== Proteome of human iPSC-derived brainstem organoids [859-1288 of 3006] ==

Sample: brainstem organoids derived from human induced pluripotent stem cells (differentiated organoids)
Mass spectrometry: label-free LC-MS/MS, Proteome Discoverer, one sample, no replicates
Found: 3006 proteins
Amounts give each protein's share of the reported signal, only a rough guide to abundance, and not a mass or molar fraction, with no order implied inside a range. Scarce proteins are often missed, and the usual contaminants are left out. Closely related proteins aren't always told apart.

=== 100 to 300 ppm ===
ACIN1 Apoptotic chromatin condensation inducer in the nucleus [Q9UKV3]
AHSA1 Activator of 90 kDa heat shock protein ATPase homolog 1 [O95433]
API5 Apoptosis inhibitor 5 [Q9BZZ5]
BGN Biglycan [P21810]
CHMP4B Charged multivesicular body protein 4b [Q9H444]
CIRBP Cold-inducible RNA-binding protein [Q14011]
COPS2 COP9 signalosome complex subunit 2 [P61201]
EIF3E Eukaryotic translation initiation factor 3 subunit E [P60228]
FAM98B Protein FAM98B [Q52LJ0]
GFPT1 Glutamine--fructose-6-phosphate aminotransferase [isomerizing] 1 [Q06210]
HMGCS1 Hydroxymethylglutaryl-CoA synthase, cytoplasmic [Q01581]
IQGAP1 Ras GTPase-activating-like protein IQGAP1 [P46940]
IST1 IST1 homolog [P53990]
KARS1 Lysine--tRNA ligase [Q15046]
KDM1A Lysine-specific histone demethylase 1A [O60341]
KTN1 Kinectin [Q86UP2]
MANF Mesencephalic astrocyte-derived neurotrophic factor [P55145]
MTCH2 Mitochondrial carrier homolog 2 [Q9Y6C9]
NAGA Alpha-N-acetylgalactosaminidase [P17050]
NAP1L4 Nucleosome assembly protein 1-like 4 [Q99733]
PABPC4 Polyadenylate-binding protein 4 [Q13310]
PLS3 Plastin-3 [P13797]
PPP1CB Serine/threonine-protein phosphatase PP1-beta catalytic subunit [P62140]
PRMT1 Protein arginine N-methyltransferase 1 [Q99873]
PSMB7 Proteasome subunit beta type-7 [Q99436]
RBM4 RNA-binding protein 4 [Q9BWF3]
RPA1 Replication protein A 70 kDa DNA-binding subunit [P27694]
RPS28 Small ribosomal subunit protein eS28 [P62857]
SF3A3 Splicing factor 3A subunit 3 [Q12874]
SNRNP40 U5 small nuclear ribonucleoprotein 40 kDa protein [Q96DI7]
SNX3 Sorting nexin-3 [O60493]
SUGT1 Protein SGT1 homolog [Q9Y2Z0]
TAF15 TATA-binding protein-associated factor 2N [Q92804]
VDAC3 Non-selective voltage-gated ion channel VDAC3 [Q9Y277]
XPNPEP1 Xaa-Pro aminopeptidase 1 [Q9NQW7]

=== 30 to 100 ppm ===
AASDHPPT L-aminoadipate-semialdehyde dehydrogenase-phosphopantetheinyl transferase [Q9NRN7]
AASS Alpha-aminoadipic semialdehyde synthase, mitochondrial [Q9UDR5]
ABAT 4-aminobutyrate aminotransferase, mitochondrial [P80404]
ABCE1 ATP-binding cassette sub-family E member 1 [P61221]
ABCF1 ATP-binding cassette sub-family F member 1 [Q8NE71]
ACACA Acetyl-CoA carboxylase 1 [Q13085]
ACO1 Cytoplasmic aconitate hydratase [P21399]
ACP2 Lysosomal acid phosphatase [P11117]
ACSL3 Fatty acid CoA ligase Acsl3 [O95573]
ADD3 Gamma-adducin [Q9UEY8]
ADSS2 Adenylosuccinate synthetase isozyme 2 [P30520]
AFG3L2 Mitochondrial inner membrane m-AAA protease component AFG3L2 [Q9Y4W6]
AIMP1 Aminoacyl tRNA synthase complex-interacting multifunctional protein 1 [Q12904]
AIMP2 Aminoacyl tRNA synthase complex-interacting multifunctional protein 2 [Q13155]
AK3 GTP:AMP phosphotransferase AK3, mitochondrial [Q9UIJ7]
AKAP12 A-kinase anchor protein 12 [Q02952]
ALDH1B1 Aldehyde dehydrogenase X, mitochondrial [P30837]
ALDH4A1 Delta-1-pyrroline-5-carboxylate dehydrogenase, mitochondrial [P30038]
ANP32E Acidic leucine-rich nuclear phosphoprotein 32 family member E [Q9BTT0]
ANXA7 Annexin A7 [P20073]
AP2M1 AP-2 complex subunit mu [Q96CW1]
APP Amyloid-beta precursor protein [P05067]
ARID1A AT-rich interactive domain-containing protein 1A [O14497]
ARL6IP1 ADP-ribosylation factor-like protein 6-interacting protein 1 [Q15041]
ARPC2 Actin-related protein 2/3 complex subunit 2 [O15144]
ARPC3 Actin-related protein 2/3 complex subunit 3 [O15145]
ARPC4 Actin-related protein 2/3 complex subunit 4 [P59998]
ASMTL Probable bifunctional dTTP/UTP pyrophosphatase/methyltransferase protein [O95671]
ASNS Asparagine synthetase [glutamine-hydrolyzing] [P08243]
ATAD3B ATPase family AAA domain-containing protein 3B [Q5T9A4]
ATP1B3 Sodium/potassium-transporting ATPase subunit beta-3 [P54709]
ATP2B4 Plasma membrane calcium-transporting ATPase 4 [P23634]
ATP6V1H V-type proton ATPase subunit H [Q9UI12]
ATXN2L Ataxin-2-like protein [Q8WWM7]
BAG6 Large proline-rich protein BAG6 [P46379]
BCAP31 B-cell receptor-associated protein 31 [P51572]
BCAT1 Branched-chain-amino-acid aminotransferase, cytosolic [P54687]
BLVRB Flavin reductase (NADPH) [P30043]
BOLA2 BolA-like protein 2 [Q9H3K6]
BRK1 Protein BRICK1 [Q8WUW1]
BTBD17 BTB/POZ domain-containing protein 17 [A6NE02]
CALD1 Caldesmon [Q05682]
CARM1 Histone-arginine methyltransferase CARM1 [Q86X55]
CASP3 Caspase-3 [P42574]
CBS Cystathionine beta-synthase [P35520]
CBX1 Chromobox protein homolog 1 [P83916]
CCAR1 Cell division cycle and apoptosis regulator protein 1 [Q8IX12]
CDV3 Protein CDV3 homolog [Q9UKY7]
CETN2 Centrin-2 [P41208]
CHERP Calcium homeostasis endoplasmic reticulum protein [Q8IWX8]
CHMP2A Charged multivesicular body protein 2a [O43633]
CHORDC1 Cysteine and histidine-rich domain-containing protein 1 [Q9UHD1]
CHTOP Chromatin target of PRMT1 protein [Q9Y3Y2]
CKAP5 Cytoskeleton-associated protein 5 [Q14008]
CNN2 Calponin-2 [Q99439]
COL4A1 Collagen alpha-1(IV) chain [P02462]
COL6A1 Collagen alpha-1(VI) chain [P12109]
COLEC12 Collectin-12 [Q5KU26]
COPB1 Coatomer subunit beta [P53618]
COPE Coatomer subunit epsilon [O14579]
COPG1 Coatomer subunit gamma-1 [Q9Y678]
COPS6 COP9 signalosome complex subunit 6 [Q7L5N1]
COPZ1 Coatomer subunit zeta-1 [P61923]
COX6C Cytochrome c oxidase subunit 6C [P09669]
COX7A2 Cytochrome c oxidase subunit 7A2, mitochondrial [P14406]
CPNE3 Copine-3 [O75131]
CPSF7 Cleavage and polyadenylation specificity factor subunit 7 [Q8N684]
CPXM1 Probable carboxypeptidase X1 [Q96SM3]
CRIP1 Cysteine-rich protein 1 [P50238]
CRIP2 Cysteine-rich protein 2 [P52943]
CRK Adapter molecule crk [P46108]
CRKL Crk-like protein [P46109]
CRTAP Cartilage-associated protein [O75718]
CRYAB Alpha-crystallin B chain [P02511]
CSDE1 Cold shock domain-containing protein E1 [O75534]
CSRP2 Cysteine and glycine-rich protein 2 [Q16527]
CSTF1 Cleavage stimulation factor subunit 1 [Q05048]
CSTF2T Cleavage stimulation factor subunit 2 tau variant [Q9H0L4]
CTBP2 C-terminal-binding protein 2 [P56545]
CTPS1 CTP synthase 1 [P17812]
CTTN Src substrate cortactin [Q14247]
CUTA Protein CutA [O60888]
CYB5A Cytochrome b5 [P00167]
CYCS Cytochrome c [P99999]
CYFIP1 Cytoplasmic FMR1-interacting protein 1 [Q7L576]
DAZAP1 DAZ-associated protein 1 [Q96EP5]
DCAF7 DDB1- and CUL4-associated factor 7 [P61962]
DCHS1 Protocadherin-16 [Q96JQ0]
DCXR L-xylulose reductase [Q7Z4W1]
DDAH1 N(G),N(G)-dimethylarginine dimethylaminohydrolase 1 [O94760]
DDX19A ATP-dependent RNA helicase DDX19A [Q9NUU7]
DDX42 ATP-dependent RNA helicase DDX42 [Q86XP3]
DDX46 Probable ATP-dependent RNA helicase DDX46 [Q7L014]
DDX50 ATP-dependent RNA helicase DDX50 [Q9BQ39]
DDX6 Probable ATP-dependent RNA helicase DDX6 [P26196]
DNAJB1 DnaJ homolog subfamily B member 1 [P25685]
DNAJC8 DnaJ homolog subfamily C member 8 [O75937]
DNM1L Dynamin-1-like protein [O00429]
DSTN Destrin [P60981]
DYNLRB1 Dynein light chain roadblock-type 1 [Q9NP97]
EDF1 Endothelial differentiation-related factor 1 [O60869]
EEF1E1 Eukaryotic translation elongation factor 1 epsilon-1 [O43324]
EIF1AX Eukaryotic translation initiation factor 1A, X-chromosomal [P47813]
EIF2S1 Eukaryotic translation initiation factor 2 subunit 1 [P05198]
EIF3H Eukaryotic translation initiation factor 3 subunit H [O15372]
EIF3K Eukaryotic translation initiation factor 3 subunit K [Q9UBQ5]
EIF3L Eukaryotic translation initiation factor 3 subunit L [Q9Y262]
EIF4E Eukaryotic translation initiation factor 4E [P06730]
EIF4G2 Eukaryotic translation initiation factor 4 gamma 2 [P78344]
EIF5 Eukaryotic translation initiation factor 5 [P55010]
ELAVL3 ELAV-like protein 3 [Q14576]
EMD Emerin [P50402]
EMILIN1 EMILIN-1 [Q9Y6C2]
EML4 Echinoderm microtubule-associated protein-like 4 [Q9HC35]
ESYT1 Extended synaptotagmin-1 [Q9BSJ8]
ETF1 Eukaryotic peptide chain release factor subunit 1 [P62495]
FABP7 Fatty acid-binding protein, brain [O15540]
FADS2 Acyl-CoA 6-desaturase [O95864]
FAM98A Protein FAM98A [Q8NCA5]
FBN2 Fibrillin-2 [P35556]
FEN1 Flap endonuclease 1 [P39748]
FKBP2 Peptidyl-prolyl cis-trans isomerase FKBP2 [P26885]
FKBP8 Peptidyl-prolyl cis-trans isomerase FKBP8 [Q14318]
FKBP9 Peptidyl-prolyl cis-trans isomerase FKBP9 [O95302]
FLOT1 Flotillin-1 [O75955]
GALNT2 Polypeptide N-acetylgalactosaminyltransferase 2 [Q10471]
GATD3A/GATD3B Glutamine amidotransferase-like class 1 domain-containing protein 3B, mitochondrial [A0A0B4J2D5]
GCN1 Stalled ribosome sensor GCN1 [Q92616]
GET3 ATPase GET3 [O43681]
GLG1 Golgi apparatus protein 1 [Q92896]
GNL3 Guanine nucleotide-binding protein-like 3 [Q9BVP2]
GPC2 Glypican-2 [Q8N158]
GPC4 Glypican-4 [O75487]
GPX1 Glutathione peroxidase 1 [P07203]
GRPEL1 GrpE protein homolog 1, mitochondrial [Q9HAV7]
GSTM2 Glutathione S-transferase Mu 2 [P28161]
GSTO1 Glutathione S-transferase omega-1 [P78417]
GTPBP4 GTP-binding protein 4 [Q9BZE4]
GUK1 Guanylate kinase [Q16774]
H3-3A Histone H3.3 [P84243]
H3C15 Histone H3.2 [Q71DI3]
HACD3 Very-long-chain (3R)-3-hydroxyacyl-CoA dehydratase 3 [Q9P035]
HDGFL2 Hepatoma-derived growth factor-related protein 2 [Q7Z4V5]
HEXA Beta-hexosaminidase subunit alpha [P06865]
HIBADH 3-hydroxyisobutyrate dehydrogenase, mitochondrial [P31937]
HIBCH 3-hydroxyisobutyryl-CoA hydrolase, mitochondrial [Q6NVY1]
HINT2 Adenosine 5'-monophosphoramidase HINT2 [Q9BX68]
HSD17B12 Very-long-chain 3-oxoacyl-CoA reductase [Q53GQ0]
HSPA2 Heat shock-related 70 kDa protein 2 [P54652]
HTRA1 Serine protease HTRA1 [Q92743]
IMPA1 Inositol monophosphatase 1 [P29218]
IRGQ Immunity-related GTPase family Q protein [Q8WZA9]
IVD Isovaleryl-CoA dehydrogenase, mitochondrial [P26440]
JPT2 Jupiter microtubule associated homolog 2 [Q9H910]
KGD4 Alpha-ketoglutarate dehydrogenase component 4 [P82909]
KRT19 Keratin, type I cytoskeletal 19 [P08727]
KYAT3 Kynurenine--oxoglutarate transaminase 3 [Q6YP21]
L1CAM Neural cell adhesion molecule L1 [P32004]
LAMTOR1 Ragulator complex protein LAMTOR1 [Q6IAA8]
LGALS3BP Galectin-3-binding protein [Q08380]
LIN7C Protein lin-7 homolog C [Q9NUP9]
LLGL1 Lethal(2) giant larvae protein homolog 1 [Q15334]
LONP1 Lon protease homolog, mitochondrial [P36776]
LSM6 U6 snRNA-associated Sm-like protein LSm6 [P62312]
LSM7 U6 snRNA-associated Sm-like protein LSm7 [Q9UK45]
LSM8 U6 snRNA-associated Sm-like protein LSm8 [O95777]
LSS Lanosterol synthase [P48449]
LYPLA1 Acyl-protein thioesterase 1 [O75608]
LYPLA2 Acyl-protein thioesterase 2 [O95372]
LZTFL1 Leucine zipper transcription factor-like protein 1 [Q9NQ48]
MACF1 Microtubule-actin cross-linking factor 1, isoforms 1/2/3/4/5 [Q9UPN3]
MAGED2 Melanoma-associated antigen D2 [Q9UNF1]
MAGOHB Protein mago nashi homolog 2 [Q96A72]
MAP2K2 Dual specificity mitogen-activated protein kinase kinase 2 [P36507]
MAPT Microtubule-associated protein tau [P10636]
MAT2B Methionine adenosyltransferase 2 subunit beta [Q9NZL9]
MCAM Cell surface glycoprotein MUC18 [P43121]
MCCC2 Methylcrotonoyl-CoA carboxylase beta chain, mitochondrial [Q9HCC0]
MPST 3-mercaptopyruvate sulfurtransferase [P25325]
MRPL15 Large ribosomal subunit protein uL15m [Q9P015]
MRPL16 Large ribosomal subunit protein uL16m [Q9NX20]
MSI1 RNA-binding protein Musashi homolog 1 [O43347]
MT-CO2 Cytochrome c oxidase subunit 2 [P00403]
MTA1 Metastasis-associated protein MTA1 [Q13330]
MTA2 Metastasis-associated protein MTA2 [O94776]
MTAP S-methyl-5'-thioadenosine phosphorylase [Q13126]
MYDGF Myeloid-derived growth factor [Q969H8]
MYO1B Unconventional myosin-Ib [O43795]
NAA10 N-alpha-acetyltransferase 10 [P41227]
NACA Nascent polypeptide-associated complex subunit alpha, muscle-specific form [E9PAV3]
NAE1 NEDD8-activating enzyme E1 regulatory subunit [Q13564]
NAMPT Nicotinamide phosphoribosyltransferase [P43490]
NAPA Alpha-soluble NSF attachment protein [P54920]
NCAM1 Neural cell adhesion molecule 1 [P13591]
NCLN BOS complex subunit NCLN [Q969V3]
NCSTN Nicastrin [Q92542]
NDUFA5 NADH dehydrogenase [ubiquinone] 1 alpha subcomplex subunit 5 [Q16718]
NDUFA6 NADH dehydrogenase [ubiquinone] 1 alpha subcomplex subunit 6 [P56556]
NDUFB10 NADH dehydrogenase [ubiquinone] 1 beta subcomplex subunit 10 [O96000]
NDUFS3 NADH dehydrogenase [ubiquinone] iron-sulfur protein 3, mitochondrial [O75489]
NDUFS6 NADH dehydrogenase [ubiquinone] iron-sulfur protein 6, mitochondrial [O75380]
NDUFV1 NADH dehydrogenase [ubiquinone] flavoprotein 1, mitochondrial [P49821]
NDUFV2 NADH dehydrogenase [ubiquinone] flavoprotein 2, mitochondrial [P19404]
NEDD8 Ubiquitin-like protein NEDD8 [Q15843]
NHERF1 Na(+)/H(+) exchange regulatory cofactor NHE-RF1 [O14745]
NID2 Nidogen-2 [Q14112]
NME1 Nucleoside diphosphate kinase A [P15531]
NME4 Nucleoside diphosphate kinase, mitochondrial [O00746]
NOLC1 Nucleolar and coiled-body phosphoprotein 1 [Q14978]
NOMO2 BOS complex subunit NOMO2 [Q5JPE7]
NOP10 H/ACA ribonucleoprotein complex subunit 3 [Q9NPE3]
NOP2 28S rRNA (cytosine(4447)-C(5))-methyltransferase [P46087]
NOVA2 RNA-binding protein Nova-2 [Q9UNW9]
NPC2 NPC intracellular cholesterol transporter 2 [P61916]
NRAS GTPase NRas [P01111]
NTPCR Cancer-related nucleoside-triphosphatase [Q9BSD7]
NUDT21 Cleavage and polyadenylation specificity factor subunit 5 [O43809]
NUP210 Nuclear pore membrane glycoprotein 210 [Q8TEM1]
NUP35 Nucleoporin NUP35 [Q8NFH5]
NUP43 Nucleoporin Nup43 [Q8NFH3]
OCIAD1 OCIA domain-containing protein 1 [Q9NX40]
OGA Protein O-GlcNAcase [O60502]
OLA1 Obg-like ATPase 1 [Q9NTK5]
PABPN1 Polyadenylate-binding protein 2 [Q86U42]
PACSIN2 Protein kinase C and casein kinase substrate in neurons protein 2 [Q9UNF0]
PAPSS1 Bifunctional 3'-phosphoadenosine 5'-phosphosulfate synthase 1 [O43252]
PBXIP1 Pre-B-cell leukemia transcription factor-interacting protein 1 [Q96AQ6]
PCCB Propionyl-CoA carboxylase beta chain, mitochondrial [P05166]
PCNP PEST proteolytic signal-containing nuclear protein [Q8WW12]
PDAP1 28 kDa heat- and acid-stable phosphoprotein [Q13442]
PDCD11 Protein RRP5 homolog [Q14690]
PDCD5 Programmed cell death protein 5 [O14737]
PDCD6 Programmed cell death protein 6 [O75340]
PDXK Pyridoxal kinase [O00764]
PES1 Pescadillo homolog [O00541]
PFDN1 Prefoldin subunit 1 [O60925]
PFDN5 Prefoldin subunit 5 [Q99471]
PFKL ATP-dependent 6-phosphofructokinase, liver type [P17858]
PGAM5 Serine/threonine-protein phosphatase PGAM5, mitochondrial [Q96HS1]
PGM3 Phosphoacetylglucosamine mutase [O95394]
PGRMC2 Membrane-associated progesterone receptor component 2 [O15173]
PHF5A PHD finger-like domain-containing protein 5A [Q7RTV0]
PHF6 PHD finger protein 6 [Q8IWS0]
PIN1 Peptidyl-prolyl cis-trans isomerase NIMA-interacting 1 [Q13526]
PIN4 Peptidyl-prolyl cis-trans isomerase NIMA-interacting 4 [Q9Y237]
PLOD1 Procollagen-lysine,2-oxoglutarate 5-dioxygenase 1 [Q02809]
PLOD3 Multifunctional procollagen lysine hydroxylase and glycosyltransferase LH3 [O60568]
PMPCB Mitochondrial-processing peptidase subunit beta [O75439]
PNN Pinin [Q9H307]
PNP Purine nucleoside phosphorylase [P00491]
PNPT1 Polyribonucleotide nucleotidyltransferase 1, mitochondrial [Q8TCS8]
POLDIP3 Polymerase delta-interacting protein 3 [Q9BY77]
POLR1C DNA-directed RNA polymerases I and III subunit RPAC1 [O15160]
POLR2A DNA-directed RNA polymerase II subunit RPB1 [P24928]
POLR2B DNA-directed RNA polymerase II subunit RPB2 [P30876]
POLR2E DNA-directed RNA polymerases I, II, and III subunit RPABC1 [P19388]
POTEE POTE ankyrin domain family member E [Q6S8J3]
PPAT Amidophosphoribosyltransferase [Q06203]
PPIL1 Peptidyl-prolyl cis-trans isomerase-like 1 [Q9Y3C6]
PPM1G Protein phosphatase 1G [O15355]
PPP1R7 Protein phosphatase 1 regulatory subunit 7 [Q15435]
PPP2CB Serine/threonine-protein phosphatase 2A catalytic subunit beta isoform [P62714]
PPP5C Serine/threonine-protein phosphatase 5 [P53041]
PPT1 Palmitoyl-protein thioesterase 1 [P50897]
PRKACA cAMP-dependent protein kinase catalytic subunit alpha [P17612]
PRKRA Interferon-inducible double-stranded RNA-dependent protein kinase activator A [O75569]
PRMT5 Protein arginine N-methyltransferase 5 [O14744]
PRPF40A Pre-mRNA-processing factor 40 homolog A [O75400]
PRPF6 Pre-mRNA-processing factor 6 [O94906]
PRPSAP2 Phosphoribosyl pyrophosphate synthase-associated protein 2 [O60256]
PSMB3 Proteasome subunit beta type-3 [P49720]
PSME1 Proteasome activator complex subunit 1 [Q06323]
PSME2 Proteasome activator complex subunit 2 [Q9UL46]
PSME3 Proteasome activator complex subunit 3 [P61289]
PTBP2 Polypyrimidine tract-binding protein 2 [Q9UKA9]
PTGR1 Prostaglandin reductase 1 [Q14914]
PTK7 Inactive tyrosine-protein kinase 7 [Q13308]
PYGB Glycogen phosphorylase, brain form [P11216]
QDPR Dihydropteridine reductase [P09417]
QKI KH domain-containing RNA-binding protein QKI [Q96PU8]
RAB14 Ras-related protein Rab-14 [P61106]
RAB1B Ras-related protein Rab-1B [Q9H0U4]
RAB2A Ras-related protein Rab-2A [P61019]
RAB6B Ras-related protein Rab-6B [Q9NRW1]
RAD21 Double-strand-break repair protein rad21 homolog [O60216]
RAE1 mRNA export factor RAE1 [P78406]
RALA Ras-related protein Ral-A [P11233]
RBM3 RNA-binding protein 3 [P98179]
RCC1 Regulator of chromosome condensation [P18754]
RDH14 Retinol dehydrogenase 14 [Q9HBH5]
RDX Radixin [P35241]
RNPEP Aminopeptidase B [Q9H4A4]
RO60 RNA-binding protein RO60 [P10155]
RPA3 Replication protein A 14 kDa subunit [P35244]
RPL36A Large ribosomal subunit protein eL42 [P83881]
RPL37A Large ribosomal subunit protein eL43 [P61513]
RPL39 Large ribosomal subunit protein eL39 [P62891]
RPRD1B Regulation of nuclear pre-mRNA domain-containing protein 1B [Q9NQG5]
RRM1 Ribonucleoside-diphosphate reductase large subunit [P23921]
RTN4 Reticulon-4 [Q9NQC3]
RTRAF RNA transcription, translation and transport factor protein [Q9Y224]
S100A11 Protein S100-A11 [P31949]
S100B Protein S100-B [P04271]
SAP18 Histone deacetylase complex subunit SAP18 [O00422]
SAR1A Small COPII coat GTPase SAR1A [Q9NR31]
SART1 U4/U6.U5 tri-snRNP-associated protein 1 [O43290]
SART3 Spliceosome associated factor 3, U4/U6 recycling protein [Q15020]
SCCPDH Saccharopine dehydrogenase-like oxidoreductase [Q8NBX0]
SCFD1 Sec1 family domain-containing protein 1 [Q8WVM8]
SCO1 Protein SCO1 homolog, mitochondrial [O75880]
SEC13 Protein SEC13 homolog [P55735]
SEC22B Vesicle-trafficking protein SEC22b [O75396]
SEC24C Protein transport protein Sec24C [P53992]
SEC61B Protein transport protein Sec61 subunit beta [P60468]
SELENBP1 Methanethiol oxidase [Q13228]
SELENOH Selenoprotein H [Q8IZQ5]
SEPHS1 Selenide, water dikinase 1 [P49903]
SEPTIN6 Septin-6 [Q14141]
SERBP1 SERPINE1 mRNA-binding protein 1 [Q8NC51]
SERPINB6 Serpin B6 [P35237]
SF1 Splicing factor 1 [Q15637]
SF3B5 Splicing factor 3B subunit 5 [Q9BWJ5]
SFRP1 Secreted frizzled-related protein 1 [Q8N474]
SH3BGRL3 SH3 domain-binding glutamic acid-rich-like protein 3 [Q9H299]
SH3GL1 Endophilin-A2 [Q99961]
SH3GLB2 Endophilin-B2 [Q9NR46]
SHTN1 Shootin-1 [A0MZ66]
SLC16A1 Monocarboxylate transporter 1 [P53985]
SLC25A24 Mitochondrial adenyl nucleotide antiporter SLC25A24 [Q6NUK1]
SLC25A6 ADP/ATP translocase 3 [P12236]
SLIRP SRA stem-loop-interacting RNA-binding protein, mitochondrial [Q9GZT3]
SLTM SAFB-like transcription modulator [Q9NWH9]
SMARCE1 SWI/SNF-related matrix-associated actin-dependent regulator of chromatin subfamily E member 1 [Q969G3]
SMC2 Structural maintenance of chromosomes protein 2 [O95347]
SMCHD1 Structural maintenance of chromosomes flexible hinge domain-containing protein 1 [A6NHR9]
SNW1 SNW domain-containing protein 1 [Q13573]
SNX1 Sorting nexin-1 [Q13596]
SRP72 Signal recognition particle subunit SRP72 [O76094]
SRRM1 Serine/arginine repetitive matrix protein 1 [Q8IYB3]
SRSF11 Serine/arginine-rich splicing factor 11 [Q05519]
SRSF5 Serine/arginine-rich splicing factor 5 [Q13243]
SSR4 Translocon-associated protein subunit delta [P51571]
STRN3 Striatin-3 [Q13033]
STXBP1 Syntaxin-binding protein 1 [P61764]
SUCLA2 Succinate--CoA ligase [ADP-forming] subunit beta, mitochondrial [Q9P2R7]
SUCLG1 Succinate--CoA ligase [ADP/GDP-forming] subunit alpha, mitochondrial [P53597]
SUMF2 Inactive C-alpha-formylglycine-generating enzyme 2 [Q8NBJ7]
TAGLN3 Transgelin-3 [Q9UI15]
TCEA1 Transcription elongation factor A protein 1 [P23193]
TCOF1 Treacle protein [Q13428]
TECR Very-long-chain enoyl-CoA reductase [Q9NZ01]
TFAM Transcription factor A, mitochondrial [Q00059]
TFRC Transferrin receptor protein 1 [P02786]
THY1 Thy-1 membrane glycoprotein [P04216]
TJP1 Tight junction protein 1 [Q07157]
TMED7 Transmembrane emp24 domain-containing protein 7 [Q9Y3B3]
TMEM43 Transmembrane protein 43 [Q9BTV4]
TMX1 Thioredoxin-related transmembrane protein 1 [Q9H3N1]
TOMM22 Mitochondrial import receptor subunit TOM22 homolog [Q9NS69]
TOMM40 Mitochondrial import receptor subunit TOM40 homolog [O96008]
TOMM70 Mitochondrial import receptor subunit TOM70 [O94826]
TOP2B DNA topoisomerase 2-beta [Q02880]
TOR1AIP1 Torsin-1A-interacting protein 1 [Q5JTV8]
TPD52L2 Tumor protein D54 [O43399]
TRA2A Transformer-2 protein homolog alpha [Q13595]
TRMT112 Multifunctional methyltransferase subunit TRM112-like protein [Q9UI30]
TUBB4A Tubulin beta-4A chain [P04350]
TUBB6 Tubulin beta-6 chain [Q9BUF5]
TXNDC17 Thioredoxin domain-containing protein 17 [Q9BRA2]
U2AF1 Splicing factor U2AF 35 kDa subunit [Q01081]
UBA3 NEDD8-activating enzyme E1 catalytic subunit [Q8TBC4]
UBAP2L Ubiquitin-associated protein 2-like [Q14157]
UBE2M NEDD8-conjugating enzyme Ubc12 [P61081]
UBE2V2 Ubiquitin-conjugating enzyme E2 variant 2 [Q15819]
UBQLN1 Ubiquilin-1 [Q9UMX0]
UBQLN4 Ubiquilin-4 [Q9NRR5]
UBXN1 UBX domain-containing protein 1 [Q04323]
UFM1 Ubiquitin-fold modifier 1 [P61960]
UQCRB Cytochrome b-c1 complex subunit 7 [P14927]
USP7 Ubiquitin carboxyl-terminal hydrolase 7 [Q93009]
VASP Vasodilator-stimulated phosphoprotein [P50552]
VBP1 Prefoldin subunit 3 [P61758]
VPS29 Vacuolar protein sorting-associated protein 29 [Q9UBQ0]
VPS4B Vacuolar protein sorting-associated protein 4B [O75351]
VTA1 Vacuolar protein sorting-associated protein VTA1 homolog [Q9NP79]
WBP11 WW domain-binding protein 11 [Q9Y2W2]
WDR5 WD repeat-containing protein 5 [P61964]
WDR77 Methylosome protein WDR77 [Q9BQA1]
WNT8B Protein Wnt-8b [Q93098]
XRN2 5'-3' exoribonuclease 2 [Q9H0D6]
YAP1 Transcriptional coactivator YAP1 [P46937]
ZC3H18 Zinc finger CCCH domain-containing protein 18 [Q86VM9]
ZNF326 DBIRD complex subunit ZNF326 [Q5BKZ1]
ZNF638 Zinc finger protein 638 [Q14966]
ZYX Zyxin [Q15942]